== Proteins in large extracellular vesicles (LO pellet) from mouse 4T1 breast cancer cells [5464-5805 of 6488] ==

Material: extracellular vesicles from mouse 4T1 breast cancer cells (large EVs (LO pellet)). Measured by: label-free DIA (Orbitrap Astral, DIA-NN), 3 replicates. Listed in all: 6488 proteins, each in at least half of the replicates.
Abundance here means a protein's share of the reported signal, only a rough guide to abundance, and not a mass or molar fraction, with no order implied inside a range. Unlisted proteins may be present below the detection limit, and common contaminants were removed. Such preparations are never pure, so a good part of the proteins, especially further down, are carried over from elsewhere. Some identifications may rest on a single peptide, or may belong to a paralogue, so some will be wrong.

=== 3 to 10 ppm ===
Aars2 (Alanine--tRNA ligase, mitochondrial): known location: mitochondrion; Abcb11 (Bile salt export pump): known location: apical cell membrane and recycling endosome membrane; Abhd14a (Protein ABHD14A): known location: cytoplasm and membrane; Actr5 (Actin-related protein 5): known location: nucleus; Acvr2a (Activin receptor type-2A): known location: cell membrane; Adamts4 (A disintegrin and metalloproteinase with thrombospondin motifs 4): known location: secreted and extracellular space; Adgra3 (Adhesion G protein-coupled receptor A3): known location: membrane; Adnp (Activity-dependent neuroprotector homeobox protein): known location: nucleus and chromosome; Alg12 (Dol-P-Man:Man(7)GlcNAc(2)-PP-Dol alpha-1,6-mannosyltransferase): known location: endoplasmic reticulum; Amd2 (S-adenosylmethionine decarboxylase proenzyme 2); Ankib1 (Ankyrin repeat and IBR domain-containing protein 1); Ankrd40 (Ankyrin repeat domain-containing protein 40); Anks1a (Ankyrin repeat and SAM domain-containing protein 1A): known location: cytoplasm and cell projection; Ap4m1 (AP-4 complex subunit mu-1): known location: Golgi and early endosome; Arhgap21 (Rho GTPase-activating protein 21): known location: Golgi and cell junction; Arhgef17 (Rho guanine nucleotide exchange factor 17).
Arhgef39 (Rho guanine nucleotide exchange factor 39): known location: cell membrane; Arrb2 (Beta-arrestin-2): known location: cytoplasm and nucleus; Atp2c1 (Calcium-transporting ATPase type 2C member 1): known location: Golgi; Atrip (ATR-interacting protein): known location: nucleus; Atrnl1 (Attractin-like protein 1): known location: cell membrane; B2m (Beta-2-microglobulin): known location: secreted; Bbs9 (Protein PTHB1): known location: cell projection and cilium membrane; Bnip3 (BCL2/adenovirus E1B 19 kDa protein-interacting protein 3): known location: mitochondrion; Bpifa1 (BPI fold-containing family A member 1): known location: secreted; Cables2 (CDK5 and ABL1 enzyme substrate 2); Cacul1 (CDK2-associated and cullin domain-containing protein 1); Casp1 (Caspase-1): known location: cytoplasm and cell membrane; Casp9 (Caspase-9); Cbr3 (Carbonyl reductase [NADPH] 3): known location: cytoplasm; Ccdc85c (Coiled-coil domain-containing protein 85C): known location: cell junction and tight junction; Ccnb1 (G2/mitotic-specific cyclin-B1): known location: cytoplasm and nucleus.
Ccnb2 (G2/mitotic-specific cyclin-B2); Ccnd1 (G1/S-specific cyclin-D1): known location: nucleus and cytoplasm; Ccnyl1 (Cyclin-Y-like protein 1): known location: cell membrane; Cct6b (T-complex protein 1 subunit zeta-2): known location: cytoplasm; Cd1d1 (Antigen-presenting glycoprotein CD1d1): known location: cell membrane and endosome membrane; Cdan1 (Codanin-1): known location: cytoplasm and nucleus; Cdca3 (Cell division cycle-associated protein 3): known location: cytoplasm and cytosol; Cdk14 (Cyclin-dependent kinase 14): known location: cell membrane and cytoplasm; Cebpz (CCAAT/enhancer-binding protein zeta): known location: nucleus; Cep97 (Centrosomal protein of 97 kDa): known location: cytoplasm and cytoskeleton; Chd2 (Chromodomain-helicase-DNA-binding protein 2): known location: nucleus; Chmp1b2 (Charged multivesicular body protein 1B2): known location: cytoplasm and cytosol; Ckm (Creatine kinase M-type): known location: cytoplasm; Cks1b (Cyclin-dependent kinases regulatory subunit 1); Cldn9 (Claudin-9): known location: cell junction and tight junction; Clybl (Citramalyl-CoA lyase, mitochondrial): known location: mitochondrion.
Cmss1 (Protein CMSS1); Cmtr2 (Cap-specific mRNA (nucleoside-2'-O-)-methyltransferase 2): known location: nucleus and cytoplasm; Cnksr3 (Connector enhancer of kinase suppressor of ras 3): known location: cytoplasm and apical cell membrane; Creg1 (Protein CREG1): known location: secreted; Crtc2 (CREB-regulated transcription coactivator 2): known location: cytoplasm and nucleus; Csnk1g2 (Casein kinase I isoform gamma-2): known location: cytoplasm and cell cortex; Ctcf (Transcriptional repressor CTCF): known location: nucleus and nucleoplasm; Cyth1 (Cytohesin-1): known location: cell membrane and cytoplasm; Dcaf13 (DDB1- and CUL4-associated factor 13): known location: nucleus and nucleolus; Dck (Deoxycytidine kinase): known location: nucleus; Dcun1d5 (DCN1-like protein 5): known location: nucleus and cytoplasm; Ddr1 (Epithelial discoidin domain-containing receptor 1): known location: cell membrane; Ddx28 (Probable ATP-dependent RNA helicase DDX28): known location: nucleus and mitochondrion; Ddx49 (Probable ATP-dependent RNA helicase DDX49): known location: nucleus and nucleolus; Ddx50 (ATP-dependent RNA helicase DDX50): known location: nucleus and nucleolus; Des (Desmin): known location: cytoplasm and myofibril.
Dguok (Deoxyguanosine kinase, mitochondrial): known location: mitochondrion and cytoplasm; Dhdds (Dehydrodolichyl diphosphate synthase complex subunit Dhdds): known location: endoplasmic reticulum; Dipk1b (Divergent protein kinase domain 1B): known location: endoplasmic reticulum; Dnajb9 (DnaJ homolog subfamily B member 9): known location: endoplasmic reticulum; Dock4 (Dedicator of cytokinesis protein 4): known location: cell membrane and cytoplasm; DSCC1 (Sister chromatid cohesion protein DCC1): known location: nucleus; Dstyk (Dual serine/threonine and tyrosine protein kinase): known location: cytoplasm and cell membrane; Dtx2 (Probable E3 ubiquitin-protein ligase DTX2): known location: cytoplasm and nucleus; Dusp28 (Dual specificity phosphatase 28); Dvl2 (Segment polarity protein dishevelled homolog DVL-2): known location: cell membrane and cytoplasm; Dync1i1 (Cytoplasmic dynein 1 intermediate chain 1): known location: cytoplasm and chromosome; Ebna1bp2 (Probable rRNA-processing protein EBP2): known location: nucleus and nucleolus; Ect2 (Protein ECT2): known location: nucleus and cytoplasm; Eloa (Elongin-A): known location: nucleus; Entpd5 (Ectonucleoside triphosphate diphosphohydrolase 5): known location: endoplasmic reticulum and secreted; Epb41l4b (Band 4.1-like protein 4B): known location: cytoplasm and cell junction.
Epha4 (Ephrin type-A receptor 4): known location: cell membrane and cell projection; Evpl (Envoplakin): known location: cell junction and desmosome; F13b (Coagulation factor XIII B chain): known location: secreted; Fahd1 (Oxaloacetate tautomerase FAHD1, mitochondrial): known location: mitochondrion and cytoplasm; Fam114a1 (Protein Noxp20): known location: cytoplasm; Fam210b (Protein FAM210B, mitochondrial): known location: mitochondrion; Fbxo28 (F-box only protein 28): known location: chromosome and centromere; Fdx2 (Ferredoxin-2, mitochondrial): known location: mitochondrion; Fip1l1 (Pre-mRNA 3'-end-processing factor FIP1): known location: nucleus; Fkbp15 (FK506-binding protein 15): known location: cytoplasm and cell projection; Fmn1 (Formin-1): known location: nucleus and cytoplasm; Fn3krp (Ketosamine-3-kinase); Fndc3b (Fibronectin type III domain-containing protein 3B): known location: membrane; Foxk1 (Forkhead box protein K1): known location: nucleus and cytoplasm; Furin (Furin): known location: Golgi and cell membrane; Galnt11 (Polypeptide N-acetylgalactosaminyltransferase 11): known location: Golgi.
Gatad2b (Transcriptional repressor p66-beta): known location: nucleus and chromosome; Gba2 (Non-lysosomal glucosylceramidase): known location: endoplasmic reticulum and Golgi; Gbp7 (Guanylate-binding protein 7): known location: cytoplasmic vesicle membrane; Gdpd2 (Glycerophosphoinositol inositolphosphodiesterase GDPD2): known location: cell membrane and cytoplasm; Gfer (FAD-linked sulfhydryl oxidase ALR): known location: mitochondrion; Gfm2 (Ribosome-releasing factor 2, mitochondrial): known location: mitochondrion; Glyctk (Glycerate kinase): known location: cytoplasm; Gpnmb (Transmembrane glycoprotein NMB): known location: cell membrane and melanosome membrane; Gpsm2 (G-protein-signaling modulator 2): known location: cytoplasm and cell cortex; Grpel2 (GrpE protein homolog 2, mitochondrial): known location: mitochondrion; Gtf3c4 (General transcription factor 3C polypeptide 4): known location: nucleus; Gtpbp8 (GTP-binding protein 8); Hal (Histidine ammonia-lyase); Hdac3 (Histone deacetylase 3): known location: nucleus and chromosome; Helb (DNA helicase B): known location: nucleus and cytoplasm; Hgfac (Hepatocyte growth factor activator serine protease): known location: secreted.
Hps4 (BLOC-3 complex member HPS4); Iba57 (Iron-sulfur cluster assembly factor IBA57, mitochondrial): known location: mitochondrion; Ids (Iduronate 2-sulfatase): known location: lysosome; Ifit3 (Interferon-induced protein with tetratricopeptide repeats 3): known location: cytoplasm and mitochondrion; Ifnar1 (Interferon alpha/beta receptor 1): known location: cell membrane and late endosome; Ift140 (Intraflagellar transport protein 140 homolog): known location: cytoplasm and cytoskeleton; Ift27 (Intraflagellar transport protein 27 homolog): known location: cell projection and cilium; Ift70b (Intraflagellar transport protein 70B): known location: cell projection and cilium; Ift74 (Intraflagellar transport protein 74 homolog): known location: cell projection and cilium; Igfbp4 (Insulin-like growth factor-binding protein 4): known location: secreted; Ikbkg (NF-kappa-B essential modulator): known location: cytoplasm and nucleus; Impact (Protein IMPACT): known location: cytoplasm; Inpp5b (Type II inositol 1,4,5-trisphosphate 5-phosphatase): known location: cytoplasm and cytosol; Ints8 (Integrator complex subunit 8): known location: nucleus and chromosome; Iqce (IQ domain-containing protein E): known location: cell projection and cilium membrane; Irak4 (Interleukin-1 receptor-associated kinase 4): known location: cytoplasm.
Ireb2 (Iron-responsive element-binding protein 2): known location: cytoplasm; Itpripl2 (Inositol 1,4,5-trisphosphate receptor-interacting protein-like 2): known location: membrane; Jmjd7 (Bifunctional peptidase and (3S)-lysyl hydroxylase Jmjd7): known location: nucleus and cytoplasm; Kdelr1 (ER lumen protein-retaining receptor 1): known location: Golgi and cytoplasmic vesicle; Kdm1b (Lysine-specific histone demethylase 1B): known location: nucleus and chromosome; Kdm3b (Lysine-specific demethylase 3B): known location: nucleus; Kif13a (Kinesin-like protein KIF13A): known location: Golgi and cytoplasm; Kifc1 (Kinesin-like protein KIFC1): known location: nucleus and cytoplasm; Knstrn (Small kinetochore-associated protein): known location: nucleus and chromosome; Lactb (Serine beta-lactamase-like protein LACTB, mitochondrial): known location: mitochondrion; Lamtor5 (Ragulator complex protein LAMTOR5): known location: lysosome and cytoplasm; Lias (Lipoyl synthase, mitochondrial): known location: mitochondrion; Limd1 (LIM domain-containing protein 1): known location: cytoplasm and nucleus; Lrig2 (Leucine-rich repeats and immunoglobulin-like domains protein 2): known location: cell membrane and cytoplasm; Lrp10 (Low-density lipoprotein receptor-related protein 10): known location: membrane and coated pit; Lrp5 (Low-density lipoprotein receptor-related protein 5): known location: membrane and endoplasmic reticulum.
Lrrc41 (Leucine-rich repeat-containing protein 41); Lsm14b (Protein LSM14 homolog B): known location: cytoplasm and cytoplasmic ribonucleoprotein granule; Ltbr (Tumor necrosis factor receptor superfamily member 3): known location: membrane; Madd (MAP kinase-activating death domain protein): known location: cell membrane and cytoplasm; Maea (E3 ubiquitin-protein transferase MAEA): known location: cytoplasm and nucleus; Map4k3 (Mitogen-activated protein kinase kinase kinase kinase 3); Marchf5 (E3 ubiquitin-protein ligase MARCHF5): known location: mitochondrion and endoplasmic reticulum; Marveld3 (MARVEL domain-containing protein 3): known location: membrane and cell junction; Masp1 (Mannan-binding lectin serine protease 1): known location: secreted; Mcee (Methylmalonyl-CoA epimerase, mitochondrial): known location: mitochondrion; Mcfd2 (Multiple coagulation factor deficiency protein 2 homolog): known location: endoplasmic reticulum and Golgi; Mcoln1 (Mucolipin-1): known location: late endosome membrane and lysosome; Mdc1 (Mediator of DNA damage checkpoint protein 1): known location: nucleus and chromosome; Med12 (Mediator of RNA polymerase II transcription subunit 12): known location: nucleus; Med25 (Mediator of RNA polymerase II transcription subunit 25): known location: nucleus; Med4 (Mediator of RNA polymerase II transcription subunit 4): known location: nucleus.
Med9 (Mediator of RNA polymerase II transcription subunit 9): known location: nucleus; Mettl17 (Ribosome assembly protein METTL17, mitochondrial): known location: mitochondrion; Mfsd14b (Hippocampus abundant transcript-like protein 1): known location: membrane; Mmp10 (Stromelysin-2): known location: secreted and extracellular space; Mpp2 (MAGUK p55 subfamily member 2): known location: cell projection and dendrite; Mrpl3 (Large ribosomal subunit protein uL3m): known location: mitochondrion; Mrpl32 (Large ribosomal subunit protein bL32m): known location: mitochondrion; Mrpl48 (Large ribosomal subunit protein mL48): known location: mitochondrion; Mrps18a (Large ribosomal subunit protein mL66): known location: mitochondrion; Mrs2 (Magnesium transporter MRS2 homolog, mitochondrial): known location: mitochondrion; Mterf3 (Transcription termination factor 3, mitochondrial): known location: mitochondrion; Mthfd2l (Bifunctional methylenetetrahydrofolate dehydrogenase/cyclohydrolase 2, mitochondrial): known location: mitochondrion; Mul1 (Mitochondrial ubiquitin ligase activator of NFKB 1): known location: mitochondrion and peroxisome; Myl6b (Myosin light chain 6B); Myo19 (Unconventional myosin-XIX): known location: mitochondrion and cytoplasm; Nbr1 (Next to BRCA1 gene 1 protein): known location: cytoplasm and cytoplasmic vesicle.
Ncoa5 (Nuclear receptor coactivator 5): known location: nucleus; Ncor2 (Nuclear receptor corepressor 2): known location: nucleus; Nek6 (Serine/threonine-protein kinase Nek6): known location: cytoplasm and nucleus; Nemp1 (Nuclear envelope integral membrane protein 1): known location: nucleus; Neurl3 (E3 ubiquitin-protein ligase NEURL3): known location: cytoplasm; Nfat5 (Nuclear factor of activated T-cells 5): known location: nucleus and cytoplasm; Nfia (Nuclear factor 1 A-type): known location: nucleus; Ngly1 (Peptide-N(4)-(N-acetyl-beta-glucosaminyl)asparagine amidase): known location: cytoplasm; Nhsl1 (NHS-like protein 1); Nifk (MKI67 FHA domain-interacting nucleolar phosphoprotein): known location: nucleus and nucleolus; Nipa1 (Magnesium transporter NIPA1): known location: cell membrane and early endosome; Nipsnap3b (Protein NipSnap homolog 3B): known location: cytoplasm and cytosol; Nme4 (Nucleoside diphosphate kinase, mitochondrial): known location: mitochondrion; Nop9 (Nucleolar protein 9); Npr2 (Atrial natriuretic peptide receptor 2): known location: cell membrane; Nt5dc1 (5'-nucleotidase domain-containing protein 1).
Ntng2 (Netrin-G2): known location: cell membrane; Nubpl (Iron-sulfur cluster transfer protein NUBPL): known location: mitochondrion; Nuf2 (Kinetochore protein Nuf2): known location: nucleus and chromosome; Optn (Optineurin): known location: cytoplasm and perinuclear region; Otud6b (Deubiquitinase OTUD6B); P01631 (Ig kappa chain V-II region 26-10); Paxbp1 (PAX3- and PAX7-binding protein 1): known location: nucleus; Pc (Pyruvate carboxylase, mitochondrial): known location: mitochondrion; Pcdhb6 (Protocadherin beta-6): known location: cell membrane; Pdcd2 (Programmed cell death protein 2): known location: nucleus; Pde4dip (Myomegalin): known location: cytoplasm and cytoskeleton; Pdss1 (All trans-polyprenyl-diphosphate synthase PDSS1): known location: mitochondrion; Pear1 (Platelet endothelial aggregation receptor 1): known location: cell membrane and cell projection; Peli1 (E3 ubiquitin-protein ligase pellino homolog 1): known location: chromosome; Perp (p53 apoptosis effector related to PMP-22): known location: cell junction and desmosome; Pex2 (Peroxisome biogenesis factor 2): known location: peroxisome.
Phlpp1 (PH domain leucine-rich repeat-containing protein phosphatase 1): known location: cytoplasm and membrane; Pigo (GPI ethanolamine phosphate transferase 3, catalytic subunit): known location: endoplasmic reticulum; Plek2 (Pleckstrin-2): known location: cell projection and lamellipodium membrane; Plekhn1 (Probable pleckstrin homology domain-containing family N member 1): known location: cell membrane and mitochondrion; Plekho2 (Pleckstrin homology domain-containing family O member 2); Pmm1 (Phosphomannomutase 1): known location: cytoplasm; Pof1b (Protein POF1B): known location: cell junction and tight junction; Polr2l (DNA-directed RNA polymerases I, II, and III subunit RPABC5): known location: nucleus and nucleolus; Polr3f (DNA-directed RNA polymerase III subunit RPC6): known location: nucleus; Polrmt (DNA-directed RNA polymerase, mitochondrial): known location: mitochondrion; Pou2f1 (POU domain, class 2, transcription factor 1): known location: nucleus; Ppan (Suppressor of SWI4 1 homolog): known location: nucleus and nucleolus; Ppp1r8 (Nuclear inhibitor of protein phosphatase 1): known location: nucleus; Ppp3cc (Serine/threonine-protein phosphatase 2B catalytic subunit gamma isoform): known location: mitochondrion; Pptc7 (Protein phosphatase PTC7 homolog): known location: mitochondrion; Prorp (Mitochondrial ribonuclease P catalytic subunit): known location: mitochondrion.
Ptcd1 (Pentatricopeptide repeat-containing protein 1, mitochondrial): known location: mitochondrion; Ptpn13 (Tyrosine-protein phosphatase non-receptor type 13): known location: cytoplasm and cytoskeleton; Pym1 (Partner of Y14 and mago): known location: cytoplasm and nucleus; Q8C5K5 (Uncharacterized protein CXorf38 homolog); Q9CRC3 (UPF0235 protein C15orf40 homolog); Q9D7E4 (UPF0449 protein C19orf25 homolog); Rabac1 (Prenylated Rab acceptor protein 1): known location: cell membrane and cytoplasm; Rad9a (Cell cycle checkpoint control protein RAD9A): known location: nucleus; Rbm34 (RNA-binding protein 34): known location: nucleus and nucleolus; Rbm43 (RNA-binding protein 43); Reep4 (Receptor expression-enhancing protein 4): known location: endoplasmic reticulum; Retsat (All-trans-retinol 13,14-reductase): known location: endoplasmic reticulum; Ripk4 (Receptor-interacting serine/threonine-protein kinase 4): known location: cytoplasm and membrane; Rnaseh2b (Ribonuclease H2 subunit B): known location: nucleus; Rnf130 (E3 ubiquitin-protein ligase RNF130): known location: membrane and cytoplasm; Rpl37 (Large ribosomal subunit protein eL37): known location: cytoplasm.
Rps6kc1 (Ribosomal protein S6 kinase delta-1): known location: cytoplasm and membrane; Rsl24d1 (Probable ribosome biogenesis protein RLP24): known location: nucleus and nucleolus; Rttn (Rotatin): known location: cytoplasm and cytoskeleton; Samd4a (Protein Smaug homolog 1): known location: cytoplasm and cell projection; Samd9l (Sterile alpha motif domain-containing protein 9-like): known location: early endosome and mitochondrion; Sav1 (Protein salvador homolog 1): known location: nucleus and cytoplasm; Sbno1 (Protein strawberry notch homolog 1): known location: nucleus; Sco2 (Protein SCO2 homolog, mitochondrial): known location: mitochondrion; Sdf4 (45 kDa calcium-binding protein): known location: Golgi; Sec22a (Vesicle-trafficking protein SEC22a): known location: endoplasmic reticulum; Sema3c (Semaphorin-3C): known location: secreted; Sema3e (Semaphorin-3E): known location: secreted; Serpine2 (Glia-derived nexin): known location: secreted and extracellular space; Sfxn5 (Sideroflexin-5): known location: mitochondrion; Sh2d5 (SH2 domain-containing protein 5): known location: postsynaptic density; Sh3bp2 (SH3 domain-binding protein 2).
Sharpin (Sharpin): known location: cytoplasm and cytosol; Slc25a15 (Mitochondrial ornithine transporter 1): known location: mitochondrion; Slc25a32 (Solute carrier family 25 member 32): known location: mitochondrion; Slc25a42 (Mitochondrial coenzyme A transporter SLC25A42): known location: mitochondrion; Slc30a6 (Zinc transporter 6): known location: Golgi; Slc31a2 (Protein SLC31A2): known location: membrane and cytoplasmic vesicle membrane; Slc35b4 (Nucleotide sugar transporter SLC35B4): known location: endoplasmic reticulum; Slc35c2 (Solute carrier family 35 member C2): known location: Golgi and endoplasmic reticulum; Slc40a1 (Ferroportin): known location: cell membrane and basolateral cell membrane; Slc52a2 (Solute carrier family 52, riboflavin transporter, member 2): known location: cell membrane; Slirp (SRA stem-loop-interacting RNA-binding protein, mitochondrial): known location: mitochondrion and nucleus; Smim12 (Small integral membrane protein 12): known location: membrane; Snx16 (Sorting nexin-16): known location: early endosome membrane and late endosome membrane; Snx19 (Sorting nexin-19): known location: early endosome membrane and cytoplasmic vesicle membrane; Spc24 (Kinetochore protein Spc24): known location: nucleus and chromosome; Spg11 (Spatacsin): known location: cytoplasm and cytosol.
Spout1 (28S rRNA (uridine-N(3))-methyltransferase): known location: cytoplasm and cytoskeleton; Spred2 (Sprouty-related, EVH1 domain-containing protein 2): known location: cell membrane and cytoplasmic vesicle; Srr (Serine racemase); Srxn1 (Sulfiredoxin-1): known location: cytoplasm; Ssna1 (Microtubule nucleation factor SSNA1): known location: nucleus and cytoplasm; St6galnac4 (Alpha-N-acetyl-neuraminyl-2,3-beta-galactosyl-1,3-N-acetyl-galactosaminide alpha-2,6-sialyltransferase): known location: Golgi; St7 (Suppressor of tumorigenicity 7 protein): known location: membrane; Stard7 (StAR-related lipid transfer protein 7, mitochondrial): known location: mitochondrion; Stk11 (Serine/threonine-protein kinase STK11): known location: nucleus and cytoplasm; Tacc2 (Transforming acidic coiled-coil-containing protein 2): known location: cytoplasm and nucleus; Taf12 (Transcription initiation factor TFIID subunit 12): known location: nucleus; Tbl1xr1 (F-box-like/WD repeat-containing protein TBL1XR1): known location: nucleus; Tctn2 (Tectonic-2): known location: membrane and cytoplasm; Tfb1m (Dimethyladenosine transferase 1, mitochondrial): known location: mitochondrion; Tfcp2 (Alpha-globin transcription factor CP2): known location: nucleus; Tgfb3 (Transforming growth factor beta-3 proprotein): known location: secreted and extracellular space.
Tiam1 (Rho guanine nucleotide exchange factor TIAM1): known location: cell junction and cell membrane; Tjp3 (Tight junction protein ZO-3): known location: cell membrane and cell junction; Tlcd4 (TLC domain-containing protein 4): known location: membrane; Tmem126b (Complex I assembly factor TMEM126B, mitochondrial): known location: mitochondrion; Tmem135 (Transmembrane protein 135): known location: mitochondrion and peroxisome; Tmem143 (Transmembrane protein 143): known location: membrane; Tmem144 (Transmembrane protein 144): known location: membrane; Tmem41b (Transmembrane protein 41B): known location: endoplasmic reticulum and endomembrane system; Tmem9 (Proton-transporting V-type ATPase complex assembly regulator TMEM9): known location: lysosome and late endosome membrane; Tmsb10 (Thymosin beta-10): known location: cytoplasm and cytoskeleton; Tmtc4 (Protein O-mannosyl-transferase TMTC4): known location: membrane and endoplasmic reticulum; Tnfaip1 (BTB/POZ domain-containing adapter for CUL3-mediated RhoA degradation protein 2): known location: cytoplasm and nucleus; Tnks (Poly [ADP-ribose] polymerase tankyrase-1): known location: cytoplasm and Golgi; Tnrc6c (Trinucleotide repeat-containing gene 6C protein); Tp53bp1 (TP53-binding protein 1): known location: nucleus and chromosome; Tpk1 (Thiamine pyrophosphokinase 1).
Trim44 (Tripartite motif-containing protein 44); Trip4 (Activating signal cointegrator 1): known location: nucleus and cytoplasm; Trit1 (tRNA dimethylallyltransferase): known location: mitochondrion and cytoplasm; Trpc4ap (Short transient receptor potential channel 4-associated protein): known location: cytoplasm and perinuclear region; Trps1 (Zinc finger transcription factor Trps1): known location: nucleus; Trub1 (Pseudouridylate synthase TRUB1): known location: nucleus and cytoplasm; Tsc2 (Tuberin): known location: lysosome and cytoplasm; Tsc22d2 (TSC22 domain family protein 2); Ttc19 (Tetratricopeptide repeat protein 19, mitochondrial): known location: mitochondrion; Ttc21b (Tetratricopeptide repeat protein 21B): known location: cytoplasm and cytoskeleton; Ttc9c (Tetratricopeptide repeat protein 9C); Tti1 (TELO2-interacting protein 1 homolog): known location: cytoplasm; Twnk (Twinkle mtDNA helicase): known location: mitochondrion; Txndc11 (Thioredoxin domain-containing protein 11): known location: endoplasmic reticulum; Uba52 (Ubiquitin-ribosomal protein eL40 fusion protein): known location: cytoplasm and nucleus; Ubtd2 (Ubiquitin domain-containing protein 2): known location: cytoplasm.
Ugcg (Ceramide glucosyltransferase): known location: Golgi; Uhrf1 (E3 ubiquitin-protein ligase UHRF1): known location: nucleus; Urb1 (Nucleolar pre-ribosomal-associated protein 1): known location: nucleus and nucleolus; Urm1 (Ubiquitin-related modifier 1): known location: cytoplasm; Utp25 (U3 small nucleolar RNA-associated protein 25 homolog): known location: nucleus and nucleolus; Virma (Protein virilizer homolog): known location: nucleus and nucleoplasm; Vma22 (Vacuolar ATPase assembly protein VMA22): known location: endosome and lysosome; Vwa2 (von Willebrand factor A domain-containing protein 2): known location: secreted; Wdr45b (WD repeat domain phosphoinositide-interacting protein 3): known location: preautophagosomal structure and lysosome; Wdr59 (GATOR2 complex protein WDR59): known location: lysosome; Wdr7 (WD repeat-containing protein 7); Wnt10a (Protein Wnt-10a): known location: secreted and extracellular space; Wwp1 (NEDD4-like E3 ubiquitin-protein ligase WWP1): known location: cytoplasm and cell membrane; Xylt2 (Xylosyltransferase 2): known location: Golgi and secreted; Ydjc (Carbohydrate deacetylase); Yy1 (Transcriptional repressor protein YY1): known location: nucleus and cytoplasm.
Zc3hav1l (Zinc finger CCCH-type antiviral protein 1-like); Zcchc24 (Zinc finger CCHC domain-containing protein 24); Zdhhc8 (Palmitoyltransferase ZDHHC8): known location: Golgi and mitochondrion; Zer1 (Protein zer-1 homolog); Zfand2b (AN1-type zinc finger protein 2B): known location: endoplasmic reticulum; Zfand6 (AN1-type zinc finger protein 6): known location: cytoplasm.